Title: UBR5 E3 ubiquitin-protein ligase UBR5, Homo sapiens [O95071] (entries 1 to 215 of 645)

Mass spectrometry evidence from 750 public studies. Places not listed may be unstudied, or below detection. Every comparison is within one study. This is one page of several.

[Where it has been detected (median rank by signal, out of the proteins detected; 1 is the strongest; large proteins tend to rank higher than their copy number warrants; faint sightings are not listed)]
• cardiac organoids [rank 110 of 6600 (1 study)]
• D283 Med cells [rank 160 of 9600 (1 study)]
• JJN-3 cells [rank 180 of 8400 (1 study)]
• spleen [rank 140 of 3200 (1 study)]
• fibroblasts (Homo sapiens with Human betaherpesvirus 5) [rank 230 of 6900 (1 study)]
• NCI-H929 cells [rank 280 of 8500 (1 study)]
• OCI-Ly1 cells [rank 310 of 7900 (1 study)]
• LM2 cells [rank 330 of 7400 (1 study)]
• cervical squamous cell carcinoma cells [rank 360 of 6300 (1 study)]
• NCI-H1568 cells [rank 410 of 7200 (1 study)]
• KBM-7 cells [rank 450 of 7500 (1 study)]
• Flp-In 293 cells [rank 510 of 7700 (1 study)]
• RT-112 cells [rank 350 of 2600 (2 studies, 300 to 410)]
• RC-K8 cells [rank 640 of 7800 (1 study)]
• embryoid bodies [rank 630 of 7200 (1 study)]
• THP-1 macrophages (Homo sapiens with Vaccinia virus) [rank 630 of 7200 (1 study)]
• renal proximal tubular epithelial cells [rank 660 of 7500 (1 study)]
• urothelial cells [rank 670 of 7500 (1 study)]
• renal proximal tubular epithelial cells (Homo sapiens with BK polyomavirus) [rank 670 of 7500 (1 study)]
• urothelial cells (Homo sapiens with BK polyomavirus) [rank 670 of 7500 (1 study)]
• MDA-MB-231-LM2 cells [rank 580 of 5600 (1 study)]
• HCCLM3 cells [rank 600 of 5800 (1 study)]
• BT-20 cells [rank 750 of 8100 (1 study)]
• fibroblasts (Homo sapiens with Murine respirovirus) [rank 720 of 7300 (1 study)]
• MEL202 R625G-DEG cells [rank 750 of 7900 (1 study)]
• fibroblasts [rank 740 of 7300 (3 studies, 730 to 960)]
• HEK293 Flp-In cells [rank 810 of 8400 (1 study)]
• low-grade serous ovarian cancer cells [rank 520 of 3400 (1 study)]
• LNCaP AI cells [rank 760 of 6700 (1 study)]
• KMS-34 cells [rank 640 of 4700 (1 study)]
• TEX cells [rank 770 of 6800 (1 study)]
• embryonic stem cells [rank 810 of 7200 (5 studies, 430 to 3300)]
• A549 cells (Homo sapiens with Simian adenovirus Y25 with Severe acute respiratory syndrome coronavirus 2) [rank 760 of 6400 (1 study)]
• KYSE-270 cells [rank 880 of 8300 (1 study)]
• HFFF-TERT fibroblasts (Homo sapiens with Human betaherpesvirus 5) [rank 820 of 7000 (2 studies, 520 to 1100)]
• A549-hACE2 cells (Homo sapiens with Severe acute respiratory syndrome coronavirus 2) [rank 810 of 6700 (1 study)]
• TIG-3 cells [rank 830 of 6700 (1 study)]
• GSC456 glioblastoma stem cells [rank 850 of 7000 (1 study)]
• A549-hACE2 cells [rank 840 of 6700 (1 study)]
• iPSC-derived neuronal cells [rank 950 of 7600 (1 study)]
• mammary xenograft tumor (Homo sapiens with Mus musculus) [rank 1000 of 8100 (1 study)]
• cancer cell lines [rank 970 of 6900 (2 studies, 790 to 1100)]
• giant cell tumor of bone cells [rank 980 of 7000 (1 study)]
• ovarian clear cell carcinoma cells [rank 950 of 6100 (1 study)]
• UM-UC-3 cells [rank 780 of 4100 (2 studies, 590 to 980)]
• VM-Cub-1 cells [rank 600 of 2400 (1 study)]
• cultured cancer cells [rank 1100 of 8300 (1 study)]
• Huh7 cells (Homo sapiens with MERS coronavirus) [rank 1000 of 6900 (1 study)]
• hTERT RPE-1 cells [rank 1100 of 7800 (2 studies, 970 to 1200)]
• Ewing sarcoma xenograft tumors (Homo sapiens with Mus musculus) [rank 920 of 5600 (1 study)]
• U1 cells (Homo sapiens with Human immunodeficiency virus 1) [rank 1000 of 6400 (1 study)]
• mesangial cells [rank 1000 of 6800 (1 study)]
• iPSC-derived neural cells [rank 1200 of 8300 (1 study)]
• LS1034 cells [rank 1200 of 7900 (1 study)]
• Panc 10.05 cells [rank 970 of 5500 (1 study)]
• stem cell-derived cerebral organoids [rank 980 of 5600 (1 study)]
• 1321N1 cells [rank 1400 of 11000 (1 study)]
• HaCaT cells (Homo sapiens with Human alphaherpesvirus 1) [rank 1000 of 5800 (1 study)]
• MOLT-4 cells [rank 1000 of 5600 (2 studies, 730 to 1300)]
• H9 embryonic stem cells [rank 920 of 4600 (1 study)]
• cultured breast cell line [rank 1200 of 6900 (1 study)]
• BT-549 cells [rank 1200 of 7000 (3 studies, 760 to 1700)]
• SCC13 cells [rank 920 of 4400 (1 study)]
• GP2d cells [rank 1100 of 6200 (1 study)]
• osteosarcoma cells [rank 1200 of 7100 (1 study)]
• tumor pericytes [rank 1100 of 5600 (1 study)]
• iPS cells [rank 820 of 3400 (5 studies, 640 to 3000)]
• MDA-MB-468 cells [rank 1100 of 6200 (4 studies, 600 to 1400)]
• SW1710 cells [rank 750 of 2500 (1 study)]
• HAP1 cells [rank 1300 of 7000 (12 studies, middle half 730 to 2200)]
• bone marrow mesenchymal stem cells [rank 1300 of 7100 (1 study)]
• foreskin fibroblasts [rank 1300 of 7200 (1 study)]
• EBC-1 cells [rank 1300 of 7100 (1 study)]
• Ramos cells [rank 1200 of 5500 (4 studies, 830 to 1900)]
• KG-1 cells [rank 1200 of 6000 (1 study)]
• kidney tubular epithelial cells [rank 1500 of 9200 (1 study)]
• 1BR3-hTERT cells [rank 1400 of 7400 (1 study)]
• RS4;11 cells [rank 1200 of 5800 (1 study)]
• N/TERT-1 keratinocytes [rank 1400 of 6900 (1 study)]
• MCF7 and T47D cells [rank 1400 of 7400 (1 study)]
• LS180 cells [rank 1700 of 11000 (1 study)]
• Hep3B2.1-7 cells [rank 1300 of 6600 (1 study)]
• SU.86.86 cells [rank 1500 of 7900 (1 study)]
• HEL92.1.7 cells [rank 1300 of 5800 (1 study)]
• OE33 cells [rank 1200 of 5500 (1 study)]
• A431 cells [rank 1500 of 8000 (2 studies, 1300 to 1600)]
• OVCAR-8 cells [rank 1300 of 6300 (2 studies, 440 to 2200)]
• soleus muscle [rank 1300 of 5800 (1 study)]
• SK-MEL-28 cells [rank 1800 of 11000 (1 study)]
• U937 cells [rank 1300 of 5800 (5 studies, 250 to 1700)]
• 143B cells [rank 1200 of 4500 (1 study)]
• Ishikawa cells [rank 1400 of 6800 (1 study)]
• SNU-423 cells [rank 1400 of 6600 (1 study)]
• A549 cells (Homo sapiens with Human adenovirus C serotype 5) [rank 1300 of 5600 (1 study)]
• HPAC cells [rank 1400 of 6100 (1 study)]
• EOL-1 cells [rank 1300 of 5900 (1 study)]
• NB4 cells [rank 1400 of 6000 (1 study)]
• T47D cells [rank 1300 of 5700 (4 studies, 610 to 2900)]
• A549 cells (Homo sapiens with Influenza B virus) [rank 1300 of 5300 (1 study)]
• UT-7 cells [rank 1400 of 5900 (1 study)]
• mesenchymal stem cells [rank 1500 of 6900 (2 studies, 1100 to 1800)]
• SD-1 cells [rank 1400 of 5700 (1 study)]
• HFFF-TERT fibroblasts (Homo sapiens with Vaccinia virus) [rank 1500 of 6900 (2 studies, 1300 to 1700)]
• KG-1a cells [rank 1400 of 6000 (1 study)]
• HLE-B3 cells [rank 1200 of 4600 (1 study)]
• T-ALL cells [rank 1300 of 4800 (2 studies, 1000 to 1500)]
• SK-MEL-147 cells [rank 1700 of 8000 (1 study)]
• induced neurons [rank 1500 of 6700 (4 studies, 1000 to 3500)]
• trophectoderm-like cells [rank 1700 of 8600 (1 study)]
• A1847 cells [rank 1200 of 4400 (1 study)]
• induced pluripotent stem cells [rank 1600 of 7200 (19 studies, middle half 900 to 2200)]
• A-498 cells [rank 1600 of 7400 (1 study)]
• COR-L24 cells [rank 1700 of 8500 (1 study)]
• HBLAK cells [rank 940 of 2400 (1 study)]
• KM12L4a cells [rank 1400 of 5600 (1 study)]
• osteoblasts [rank 1600 of 7100 (1 study)]
• B-ALL cells [rank 830 of 1800 (1 study)]
• SNU-C5 cells (Homo sapiens with Escherichia coli) [rank 1900 of 9100 (1 study)]
• Burkitt lymphoma tumor [rank 1400 of 4900 (1 study)]
• OCI-AML5 cells [rank 1500 of 5900 (1 study)]
• HFFF-TERT fibroblasts [rank 1600 of 6900 (2 studies, 1500 to 1800)]
• Huh7 cells (Homo sapiens with SARS coronavirus) [rank 1600 of 6500 (1 study)]
• PL-21 cells [rank 1500 of 5700 (1 study)]
• SET-2 cells [rank 1500 of 5900 (1 study)]
• HT-1080 cells [rank 1600 of 6200 (4 studies, 920 to 2500)]
• SIG-M5 cells [rank 1500 of 5800 (1 study)]
• SNU-C5 cells [rank 1800 of 8000 (1 study)]
• colorectal cancer organoids [rank 1600 of 6200 (3 studies, 890 to 3100)]
• lymphoma cell lines [rank 1900 of 9100 (1 study)]
• OCI-AML2 cells [rank 1500 of 5200 (2 studies)]
• 293T cells (Homo sapiens with Severe acute respiratory syndrome coronavirus 2) [rank 1800 of 7600 (1 study)]
• PLB-985 cells [rank 1600 of 5900 (1 study)]
• CD34+ hematopoietic stem/progenitor cells [rank 1800 of 7000 (1 study)]
• gastric cancer cell lines [rank 1800 of 7500 (1 study)]
• fibroblasts (Homo sapiens with human cytomegalovirus) [rank 1700 of 6600 (1 study)]
• TT cells [rank 1900 of 8100 (1 study)]
• OECM-1 cells [rank 1700 of 6700 (1 study)]
• T2 cells [rank 1500 of 4700 (1 study)]
• HL-60 cells [rank 1600 of 5700 (3 studies, 1300 to 1600)]
• lentoid bodies [rank 2000 of 8700 (1 study)]
• SK-N-BE(2) cells (Homo sapiens with Human alphaherpesvirus 3) [rank 1600 of 5600 (1 study)]
• CHP-212 cells [rank 940 of 1900 (1 study)]
• A673 cells [rank 1700 of 5900 (2 studies, 1100 to 2300)]
• HaCaT cells [rank 2000 of 8400 (3 studies, 1000 to 4000)]
• NCI-H1975 cells [rank 1900 of 7900 (1 study)]
• NB1 cells [rank 2000 of 8300 (2 studies, 550 to 3500)]
• iPSC-derived midbrain progenitor cells [rank 1800 of 6700 (1 study)]
• ME-1 cells [rank 1700 of 5800 (1 study)]
• ML-2 cells [rank 1700 of 5800 (1 study)]
• Huh7 cells (Homo sapiens with Severe acute respiratory syndrome coronavirus 2) [rank 1900 of 7600 (1 study)]
• Kasumi-1 cells [rank 1500 of 4500 (3 studies, 1100 to 1500)]
• Mono-Mac-6 cells [rank 1800 of 6000 (1 study)]
• K029A cells [rank 1900 of 6600 (1 study)]
• SCaBER cells [rank 1700 of 5400 (1 study)]
• MM6 cells [rank 1800 of 5900 (1 study)]
• LNCaP cells [rank 1800 of 6300 (5 studies, 380 to 3000)]
• SKM-1 cells [rank 1800 of 6000 (1 study)]
• HFFF2 cells (Homo sapiens with Human betaherpesvirus 5) [rank 1900 of 6800 (1 study)]
• K562 cells [rank 1800 of 6000 (20 studies, middle half 860 to 2200)]
• RKO cells [rank 1700 of 5600 (8 studies, middle half 1200 to 2300)]
• dermal microvascular endothelial cells [rank 1900 of 6700 (2 studies, 1300 to 2500)]
• ARPE-19 cells [rank 1900 of 6600 (2 studies, 1500 to 2300)]
• MRC-5 cells (Homo sapiens with Simian adenovirus Y25 with Severe acute respiratory syndrome coronavirus 2) [rank 1800 of 5900 (1 study)]
• MCF-7 cells [rank 1900 of 6100 (22 studies, middle half 1300 to 2600)]
• naive pluripotent stem cells [rank 1600 of 4300 (1 study)]
• NCI-H660 cells [rank 2300 of 9500 (1 study)]
• U2OS cells [rank 1800 of 5900 (16 studies, middle half 1400 to 2100)]
• Calu-3 cells (Homo sapiens with Severe acute respiratory syndrome coronavirus 2) [rank 2100 of 7400 (3 studies, 1200 to 4600)]
• MD55A3 cells [rank 2100 of 7700 (1 study)]
• Jurkat cells [rank 2000 of 6500 (14 studies, middle half 1500 to 2600)]
• 22Rv1 cells [rank 1800 of 5600 (6 studies, 790 to 2700)]
• OCI-AML3 cells [rank 1800 of 5200 (2 studies, 1400 to 2100)]
• Panc-1 cells [rank 2000 of 6600 (5 studies, 470 to 3600)]
• SW1463 cells [rank 2300 of 8600 (1 study)]
• SEM cells [rank 2300 of 8100 (1 study)]
• GAMG cells [rank 2100 of 7000 (2 studies, 1900 to 2400)]
• tonsil [rank 1800 of 5000 (1 study)]
• BT-474 cells [rank 1900 of 5800 (4 studies, 590 to 3500)]
• MRC-5 cells [rank 2000 of 5900 (1 study)]
• BLM cells [rank 2200 of 7700 (1 study)]
• A549 cells (Homo sapiens with Influenza A virus) [rank 2200 of 7100 (4 studies, 430 to 4000)]
• SiHa cells (Homo sapiens with Human papillomavirus type 16) [rank 1600 of 3900 (1 study)]
• MDA-MB-435 cells [rank 1200 of 2000 (1 study)]
• HBEC3-KT cells [rank 1700 of 4600 (1 study)]
• MUTZ-3 cells [rank 1700 of 4200 (1 study)]
• AsPC-1 cells [rank 1900 of 5300 (2 studies, 1700 to 2100)]
• RPMI-8226 cells [rank 2100 of 6200 (2 studies, 1000 to 3100)]
• HEK293 cells [rank 2100 of 6800 (37 studies, middle half 1600 to 2800)]
• SK-BR-3 cells [rank 2000 of 5700 (2 studies, 690 to 3300)]
• A549-ACE2 cells [rank 2000 of 5700 (3 studies, 1100 to 3200)]
• ALL-SIL cells [rank 1500 of 3300 (1 study)]
• T24 cells [rank 2000 of 5700 (3 studies, 1100 to 3400)]
• H1792 cells [rank 1400 of 2900 (1 study)]
• Mast97 cells [rank 2500 of 8700 (1 study)]
• neuroblastoma cells [rank 1600 of 3800 (1 study)]
• A549-ACE2 cells (Homo sapiens with Severe acute respiratory syndrome coronavirus 2) [rank 2000 of 5700 (3 studies, 1300 to 3100)]
• A375 cells [rank 2100 of 6000 (12 studies, middle half 1500 to 2700)]
• JeKo-1 cells [rank 2000 of 5500 (1 study)]
• PC-3 and PC-3M cells [rank 1400 of 2600 (1 study)]
• 293T cells [rank 2000 of 5400 (2 studies, 1800 to 2100)]
• breast [rank 2000 of 5900 (1 study)]
• UPMM3 cells [rank 1500 of 3200 (1 study)]
• peripheral blood leukocytes [rank 1700 of 4100 (1 study)]
• HCT116 cells [rank 2100 of 6000 (24 studies, middle half 1600 to 2600)]
• 451Lu cells [rank 1700 of 4000 (1 study)]
• H460 cells [rank 1900 of 4800 (2 studies, 1700 to 2000)]
• valve interstitial cells [rank 2400 of 7600 (1 study)]
• U251 cells [rank 2200 of 6600 (2 studies, 2100 to 2300)]
• SCC-25 cells [rank 1600 of 3300 (1 study)]
• THP-1 macrophages [rank 2000 of 5500 (5 studies, 630 to 3500)]
• bone marrow plasma cells [rank 2100 of 5900 (1 study)]
• MCF10A cells [rank 2300 of 7200 (5 studies, 630 to 4000)]
• MAST109 cells [rank 2600 of 8700 (1 study)]
• LP-1 cells [rank 2500 of 8100 (1 study)]
• A549 cells [rank 2200 of 6500 (23 studies, middle half 1700 to 3000)]